P00789 (Calpain-1 catalytic subunit), Gallus gallus

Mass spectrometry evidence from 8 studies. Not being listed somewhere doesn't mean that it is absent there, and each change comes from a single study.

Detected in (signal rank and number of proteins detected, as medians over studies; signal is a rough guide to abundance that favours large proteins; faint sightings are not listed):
- DF-1 cells (Gallus gallus with Infectious bursal disease virus)	no. 310 of 2900 (1 study)
- DF-1 cells	no. 310 of 2800 (1 study)
- bursa of Fabricius (Gallus gallus with Reticuloendotheliosis virus)	no. 520 of 5600 (1 study)
- breast muscle	no. 260 of 1300 (1 study)
- midbrain	no. 690 of 5800 (1 study)
- brain	no. 720 of 6300 (1 study)
- liver	no. 1200 of 5300 (1 study)
- DT40 cells	no. 2500 of 4100 (1 study)

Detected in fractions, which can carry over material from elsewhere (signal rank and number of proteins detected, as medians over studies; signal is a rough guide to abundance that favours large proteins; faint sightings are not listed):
- pectoralis major muscle, sarcoplasmic reticulum	no. 200 of 1700 (1 study)